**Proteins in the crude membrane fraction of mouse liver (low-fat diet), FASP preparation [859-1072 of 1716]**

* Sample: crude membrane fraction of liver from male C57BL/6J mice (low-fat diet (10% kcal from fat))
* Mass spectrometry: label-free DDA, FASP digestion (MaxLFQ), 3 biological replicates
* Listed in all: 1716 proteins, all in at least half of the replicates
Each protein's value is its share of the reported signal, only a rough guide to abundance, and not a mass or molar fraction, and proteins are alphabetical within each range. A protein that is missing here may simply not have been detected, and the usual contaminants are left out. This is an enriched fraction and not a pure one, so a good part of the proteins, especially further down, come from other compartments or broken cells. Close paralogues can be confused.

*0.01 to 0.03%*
* Abca6 – ATP-binding cassette sub-family A member 6	annotated in: Golgi
* Abce1 – ATP-binding cassette sub-family E member 1	annotated in: cytoplasm and mitochondrion
* Acbd5 – Acyl-CoA-binding domain-containing protein 5	annotated in: peroxisome
* Acnat1 – Acyl-coenzyme A amino acid N-acyltransferase 1	annotated in: peroxisome
* Acp6 – Lysophosphatidic acid phosphatase type 6	annotated in: mitochondrion
* Actg1 – Actin, cytoplasmic 2	annotated in: cytoplasm and cytoskeleton
* Acy3 – N-acyl-aromatic-L-amino acid amidohydrolase (carboxylate-forming)	annotated in: apical cell membrane and cytoplasm
* Aldh16a1 – Aldehyde dehydrogenase family 16 member A1
* Ap2a2 – AP-2 complex subunit alpha-2	annotated in: cell membrane and membrane
* Apob – Apolipoprotein B-100	annotated in: cytoplasm and secreted
* Apool – MICOS complex subunit Mic27	annotated in: mitochondrion
* Arf4 – ADP-ribosylation factor 4	annotated in: Golgi and membrane
* Arl8b – ADP-ribosylation factor-like protein 8B	annotated in: late endosome membrane and lysosome
* Arpc4 – Actin-related protein 2/3 complex subunit 4	annotated in: cytoplasm and cytoskeleton
* Arpc5 – Actin-related protein 2/3 complex subunit 5	annotated in: cytoplasm and cytoskeleton
* Aspg – 60 kDa lysophospholipase
* Atad3a – ATPase family AAA domain-containing protein 3A	annotated in: mitochondrion
* Atp6v1b2 – V-type proton ATPase subunit B, brain isoform	annotated in: apical cell membrane and melanosome
* Bbox1 – Gamma-butyrobetaine dioxygenase	annotated in: cytoplasm
* Ca1 – Carbonic anhydrase 1	annotated in: cytoplasm
* Cand1 – Cullin-associated NEDD8-dissociated protein 1	annotated in: cytoplasm and nucleus
* Cbs – Cystathionine beta-synthase	annotated in: cytoplasm and nucleus
* Cd82 – CD82 antigen	annotated in: cell membrane and cytoplasmic vesicle
* Ces1 – Liver carboxylesterase 1	annotated in: endoplasmic reticulum and cytoplasm
* Clpx – ATP-dependent clpX-like chaperone, mitochondrial	annotated in: mitochondrion
* Cluh – Clustered mitochondria protein homolog	annotated in: cytoplasm and cytoplasmic granule
* Coq8a – Atypical kinase COQ8A, mitochondrial	annotated in: mitochondrion
* Cpox – Oxygen-dependent coproporphyrinogen-III oxidase, mitochondrial	annotated in: mitochondrion
* Ctnnb1 – Catenin beta-1	annotated in: cytoplasm and nucleus
* Ctsz – Cathepsin Z	annotated in: lysosome
* Cxadr – Coxsackievirus and adenovirus receptor homolog	annotated in: cell membrane and basolateral cell membrane
* Cyp2a5 – Cytochrome P450 2A5	annotated in: endoplasmic reticulum and microsome membrane
* Cyp2c70 – Cytochrome P450 2C70	annotated in: endoplasmic reticulum and microsome membrane
* Cyp7b1 – Cytochrome P450 7B1	annotated in: endoplasmic reticulum and microsome membrane
* Dcxr – L-xylulose reductase	annotated in: membrane and apical cell membrane
* Ddb1 – DNA damage-binding protein 1	annotated in: cytoplasm and nucleus
* Ddi2 – Protein DDI1 homolog 2	annotated in: cytoplasm and cytosol
* Ddx1 – ATP-dependent RNA helicase DDX1	annotated in: nucleus and cytoplasm
* Dnaja1 – DnaJ homolog subfamily A member 1	annotated in: membrane and cytoplasm
* Dnajb11 – DnaJ homolog subfamily B member 11	annotated in: endoplasmic reticulum
* Dnajc11 – DnaJ homolog subfamily C member 11	annotated in: mitochondrion
* Dnase1 – Deoxyribonuclease-1	annotated in: secreted and zymogen granule
* Dync1h1 – Cytoplasmic dynein 1 heavy chain 1	annotated in: cytoplasm and cytoskeleton
* Dynlrb1 – Dynein light chain roadblock-type 1	annotated in: cytoplasm and cytoskeleton
* Echdc3 – Enoyl-CoA hydratase domain-containing protein 3, mitochondrial	annotated in: mitochondrion
* Eif2s1 – Eukaryotic translation initiation factor 2 subunit 1	annotated in: cytoplasm and stress granule
* Eif2s3x – Eukaryotic translation initiation factor 2 subunit 3, X-linked	annotated in: cytoplasm and cytosol
* Eif3b – Eukaryotic translation initiation factor 3 subunit B	annotated in: cytoplasm and stress granule
* Eif3c – Eukaryotic translation initiation factor 3 subunit C	annotated in: cytoplasm
* Eif3e – Eukaryotic translation initiation factor 3 subunit E	annotated in: cytoplasm and nucleus
* Eif3f – Eukaryotic translation initiation factor 3 subunit F	annotated in: cytoplasm
* Eif3l – Eukaryotic translation initiation factor 3 subunit L	annotated in: cytoplasm
* Eif4g1 – Eukaryotic translation initiation factor 4 gamma 1	annotated in: cytoplasm and nucleus
* Eif6 – Eukaryotic translation initiation factor 6	annotated in: cytoplasm and nucleus
* Elavl1 – ELAV-like protein 1	annotated in: cytoplasm and nucleus
* Eno3 – Beta-enolase	annotated in: cytoplasm
* Entpd5 – Ectonucleoside triphosphate diphosphohydrolase 5	annotated in: endoplasmic reticulum and secreted
* Eprs1 – Bifunctional glutamate/proline--tRNA ligase	annotated in: cytoplasm and cytosol
* Erlin2 – Erlin-2	annotated in: endoplasmic reticulum
* Fahd1 – Oxaloacetate tautomerase FAHD1, mitochondrial	annotated in: mitochondrion and cytoplasm
* Fam234a – Protein FAM234A	annotated in: membrane
* Fgg – Fibrinogen gamma chain	annotated in: secreted
* Fkbp4 – Peptidyl-prolyl cis-trans isomerase FKBP4	annotated in: cytoplasm and cytosol
* Gatd3 – Glutamine amidotransferase-like class 1 domain-containing protein 3, mitochondrial	annotated in: mitochondrion
* Gck – Hexokinase-4	annotated in: cytoplasm and nucleus
* Gcsh – Glycine cleavage system H protein, mitochondrial	annotated in: mitochondrion
* Ggcx – Vitamin K-dependent gamma-carboxylase	annotated in: endoplasmic reticulum
* Glod4 – Glyoxalase domain-containing protein 4	annotated in: mitochondrion
* Glrx – Glutaredoxin-1	annotated in: cytoplasm
* Glyctk – Glycerate kinase	annotated in: cytoplasm
* Gm4952 – Glycine N-acyltransferase-like protein	annotated in: mitochondrion
* Gnb2 – Guanine nucleotide-binding protein G(I)/G(S)/G(T) subunit beta-2	annotated in: cytoplasm and perinuclear region
* Gpam – Glycerol-3-phosphate acyltransferase 1, mitochondrial	annotated in: mitochondrion
* Grpel1 – GrpE protein homolog 1, mitochondrial	annotated in: mitochondrion
* Gstm2 – Glutathione S-transferase Mu 2	annotated in: cytoplasm
* Gstt1 – Glutathione S-transferase theta-1	annotated in: cytoplasm and nucleus
* H2-D1 – H-2 class I histocompatibility antigen, D-B alpha chain	annotated in: membrane
* Hao1 – 2-Hydroxyacid oxidase 1	annotated in: peroxisome
* Hdgf – Hepatoma-derived growth factor	annotated in: nucleus and cytoplasm
* Hint2 – Adenosine 5'-monophosphoramidase HINT2	annotated in: mitochondrion
* Hm13 – Signal peptide peptidase	annotated in: endoplasmic reticulum and membrane
* Hnrnpa1 – Heterogeneous nuclear ribonucleoprotein A1	annotated in: nucleus and cytoplasm
* Hnrnpc – Heterogeneous nuclear ribonucleoproteins C1/C2	annotated in: nucleus
* Hspb1 – Heat shock protein beta-1	annotated in: cytoplasm and nucleus
* Iars1 – Isoleucine--tRNA ligase, cytoplasmic	annotated in: cytoplasm and cytosol
* Iars2 – Isoleucine--tRNA ligase, mitochondrial	annotated in: mitochondrion
* Iigp1 – Interferon-inducible GTPase 1	annotated in: cytoplasm and nucleus
* Isoc1 – Isochorismatase domain-containing protein 1
* Kng1 – Kininogen-1	annotated in: secreted and extracellular space
* Kynu – Kynureninase	annotated in: cytoplasm and cytosol
* L2hgdh – L-2-hydroxyglutarate dehydrogenase, mitochondrial	annotated in: mitochondrion
* Lactb2 – Endoribonuclease LACTB2	annotated in: mitochondrion
* Lasp1 – LIM and SH3 domain protein 1	annotated in: cytoplasm and cell cortex
* Letm1 – Mitochondrial proton/calcium exchanger protein	annotated in: mitochondrion
* Lgals1 – Galectin-1	annotated in: secreted and extracellular space
* Lmnb1 – Lamin-B1	annotated in: nucleus
* Lmnb2 – Lamin-B2	annotated in: nucleus
* Lonp1 – Lon protease homolog, mitochondrial	annotated in: mitochondrion
* Lpcat3 – Lysophospholipid acyltransferase 5	annotated in: endoplasmic reticulum
* Mapk1 – Mitogen-activated protein kinase 1	annotated in: cytoplasm and cytoskeleton
* Mars1 – Methionine--tRNA ligase, cytoplasmic	annotated in: cytoplasm and cytosol
* Mlec – Malectin	annotated in: endoplasmic reticulum
* Mogs – Mannosyl-oligosaccharide glucosidase	annotated in: endoplasmic reticulum
* Mpc2 – Mitochondrial pyruvate carrier 2	annotated in: mitochondrion
* Msn – Moesin	annotated in: cell membrane and cytoplasm
* Mtch2 – Mitochondrial carrier homolog 2	annotated in: mitochondrion
* Mthfs – 5-formyltetrahydrofolate cyclo-ligase	annotated in: cytoplasm
* Mtx1 – Metaxin-1	annotated in: mitochondrion
* Mtx2 – Metaxin-2	annotated in: mitochondrion
* Myh2 – Myosin-2	annotated in: cytoplasm and myofibril
* Myh4 – Myosin-4	annotated in: cytoplasm and myofibril
* Napg – Gamma-soluble NSF attachment protein	annotated in: membrane and Golgi
* Ndufb5 – NADH dehydrogenase [ubiquinone] 1 beta subcomplex subunit 5, mitochondrial	annotated in: mitochondrion
* Ndufs6 – NADH dehydrogenase [ubiquinone] iron-sulfur protein 6, mitochondrial	annotated in: mitochondrion
* Nono – Non-POU domain-containing octamer-binding protein	annotated in: nucleus and nucleolus
* Nsdhl – Sterol-4-alpha-carboxylate 3-dehydrogenase, decarboxylating	annotated in: endoplasmic reticulum and lipid droplet
* Nucb1 – Nucleobindin-1	annotated in: Golgi and cytoplasm
* Nucks1 – Nuclear ubiquitous casein and cyclin-dependent kinase substrate 1	annotated in: nucleus and chromosome
* Nudt12 – NAD-capped RNA hydrolase NUDT12	annotated in: cytoplasm and peroxisome
* Opa1 – Dynamin-like GTPase OPA1, mitochondrial	annotated in: mitochondrion
* Papss2 – Bifunctional 3'-phosphoadenosine 5'-phosphosulfate synthase 2
* Pcbp2 – Poly(rC)-binding protein 2	annotated in: nucleus and cytoplasm
* Pdap1 – 28 kDa heat- and acid-stable phosphoprotein
* Pdcd6ip – Programmed cell death 6-interacting protein	annotated in: cytoplasm and cytosol
* Pdhx – Pyruvate dehydrogenase protein X component, mitochondrial	annotated in: mitochondrion
* Pdlim5 – PDZ and LIM domain protein 5	annotated in: postsynaptic density and presynapse
* Pdxk – Pyridoxal kinase	annotated in: cytoplasm and cytosol
* Pex11a – Peroxisomal membrane protein 11A	annotated in: peroxisome
* Phyh – Phytanoyl-CoA dioxygenase, peroxisomal	annotated in: peroxisome
* Plec – Plectin	annotated in: cytoplasm and cytoskeleton
* Plpbp – Pyridoxal phosphate homeostasis protein
* Pls3 – Plastin-3	annotated in: cytoplasm
* Pm20d1 – N-fatty-acyl-amino acid synthase/hydrolase PM20D1	annotated in: secreted
* Ppif – Peptidyl-prolyl cis-trans isomerase F, mitochondrial	annotated in: mitochondrion
* Ppp2ca – Serine/threonine-protein phosphatase 2A catalytic subunit alpha isoform	annotated in: cytoplasm and nucleus
* Prep – Prolyl endopeptidase	annotated in: cytoplasm
* Prpf31 – U4/U6 small nuclear ribonucleoprotein Prp31	annotated in: nucleus and cajal body
* Prpsap1 – Phosphoribosyl pyrophosphate synthase-associated protein 1
* Prrc1 – Protein PRRC1	annotated in: Golgi and cytoplasm
* Prxl2a – Peroxiredoxin-like 2A	annotated in: cytoplasm and secreted
* Psma2 – Proteasome subunit alpha type-2	annotated in: cytoplasm and nucleus
* Psmc4 – 26S proteasome regulatory subunit 6B	annotated in: cytoplasm and nucleus
* Psmd14 – 26S proteasome non-ATPase regulatory subunit 14
* Ptma – Prothymosin alpha	annotated in: nucleus
* Ptms – Parathymosin
* Pura – Transcriptional activator protein Pur-alpha	annotated in: nucleus
* Pycr3 – Pyrroline-5-carboxylate reductase 3	annotated in: cytoplasm
* Rab1b – Ras-related protein Rab-1B	annotated in: cytoplasm and membrane
* Rab2a – Ras-related protein Rab-2A	annotated in: endoplasmic reticulum and melanosome
* Rad23b – UV excision repair protein RAD23 homolog B	annotated in: nucleus and cytoplasm
* Rbmxl1 – RNA binding motif protein, X-linked-like-1	annotated in: nucleus
* Rdh13 – Retinol dehydrogenase 13	annotated in: mitochondrion
* Rer1 – Protein RER1	annotated in: Golgi
* Retsat – All-trans-retinol 13,14-reductase	annotated in: endoplasmic reticulum
* Rps27l – Small ribosomal subunit protein eS27-like
* Rtn3 – Reticulon-3	annotated in: endoplasmic reticulum and Golgi
* RTRAF – RNA transcription, translation and transport factor protein	annotated in: nucleus and cytoplasm
* Sacm1l – Phosphatidylinositol-3-phosphatase SAC1	annotated in: endoplasmic reticulum and Golgi
* Scly – Selenocysteine lyase	annotated in: cytoplasm and cytosol
* Sec63 – Translocation protein SEC63 homolog	annotated in: endoplasmic reticulum
* Sephs1 – Selenide, water dikinase 1	annotated in: cell membrane and nucleus
* Sephs2 – Selenide, water dikinase 2
* Septin9 – Septin-9	annotated in: cytoplasm and cytoskeleton
* Set – Protein SET	annotated in: cytoplasm and cytosol
* Sfpq – Splicing factor, proline- and glutamine-rich	annotated in: nucleus and cytoplasm
* Sfxn2 – Sideroflexin-2	annotated in: mitochondrion
* Sgpl1 – Sphingosine-1-phosphate lyase 1	annotated in: endoplasmic reticulum
* Shpk – Sedoheptulokinase	annotated in: cytoplasm
* Slc22a1 – Solute carrier family 22 member 1	annotated in: basolateral cell membrane and apical cell membrane
* Slc67a1 – Solute carrier family 22 member 18	annotated in: apical cell membrane
* Slco2b1 – Solute carrier organic anion transporter family member 2B1	annotated in: cell membrane and basal cell membrane
* Snap23 – Synaptosomal-associated protein 23	annotated in: cell membrane and synapse
* Snrpa – U1 small nuclear ribonucleoprotein A	annotated in: nucleus
* Snrpd2 – Small nuclear ribonucleoprotein Sm D2	annotated in: cytoplasm and cytosol
* Snu13 – NHP2-like protein 1	annotated in: nucleus and nucleolus
* Snx3 – Sorting nexin-3	annotated in: early endosome and cytoplasmic vesicle
* Spcs2 – Signal peptidase complex subunit 2	annotated in: endoplasmic reticulum
* Sptan1 – Spectrin alpha chain, non-erythrocytic 1	annotated in: cytoplasm and cytoskeleton
* Sqor – Sulfide:quinone oxidoreductase, mitochondrial	annotated in: mitochondrion
* Srprb – Signal recognition particle receptor subunit beta	annotated in: endoplasmic reticulum
* Srsf3 – Serine/arginine-rich splicing factor 3	annotated in: nucleus and cytoplasm
* Syncrip – Heterogeneous nuclear ribonucleoprotein Q	annotated in: nucleus and nucleoplasm
* Tagln2 – Transgelin-2
* Tars1 – Threonine--tRNA ligase 1, cytoplasmic	annotated in: cytoplasm
* Tecr – Very-long-chain enoyl-CoA reductase	annotated in: endoplasmic reticulum
* Thnsl2 – Threonine synthase-like 2
* Timm44 – Mitochondrial import inner membrane translocase subunit TIM44	annotated in: mitochondrion
* Timm50 – Mitochondrial import inner membrane translocase subunit TIM50	annotated in: mitochondrion
* Tlcd4 – TLC domain-containing protein 4	annotated in: membrane
* Tln1 – Talin-1	annotated in: cell projection and ruffle membrane
* Tmed2 – Transmembrane emp24 domain-containing protein 2	annotated in: cytoplasmic vesicle membrane and cytoplasmic vesicle
* Tmed4 – Transmembrane emp24 domain-containing protein 4	annotated in: endoplasmic reticulum
* Tomm40 – Mitochondrial import receptor subunit TOM40 homolog	annotated in: mitochondrion
* Tomm6 – Mitochondrial import receptor subunit TOM6 homolog	annotated in: mitochondrion
* Tomm70 – Mitochondrial import receptor subunit TOM70	annotated in: mitochondrion
* Tpp2 – Tripeptidyl-peptidase 2	annotated in: cytoplasm and nucleus
* Ttc38 – Tetratricopeptide repeat protein 38
* Twf1 – Twinfilin-1	annotated in: cytoplasm and cytoskeleton
* Txndc5 – Thioredoxin domain-containing protein 5	annotated in: endoplasmic reticulum
* Ube2n – Ubiquitin-conjugating enzyme E2 N	annotated in: nucleus and cytoplasm
* Usp5 – Ubiquitin carboxyl-terminal hydrolase 5	annotated in: cytoplasm and stress granule
* Vapb – Vesicle-associated membrane protein-associated protein B	annotated in: endoplasmic reticulum
* Vars1 – Valine--tRNA ligase
* Xdh – Xanthine dehydrogenase/oxidase	annotated in: cytoplasm and peroxisome

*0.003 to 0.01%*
* Atl2 – Atlastin-2	annotated in: endoplasmic reticulum
* Cars1 – Cysteine--tRNA ligase, cytoplasmic	annotated in: cytoplasm
* Cmas – N-acylneuraminate cytidylyltransferase	annotated in: nucleus
* Hnmt – Histamine N-methyltransferase	annotated in: cytoplasm
* Hnrnpul2 – Heterogeneous nuclear ribonucleoprotein U-like protein 2	annotated in: nucleus
* Ppid – Peptidyl-prolyl cis-trans isomerase D	annotated in: cytoplasm and nucleus
* Prelp – Prolargin	annotated in: secreted and extracellular space
* Prodh2 – Hydroxyproline dehydrogenase
* Rmdn1 – Regulator of microtubule dynamics protein 1	annotated in: cytoplasm and cytoskeleton
* Ube2l3 – Ubiquitin-conjugating enzyme E2 L3	annotated in: nucleus and cytoplasm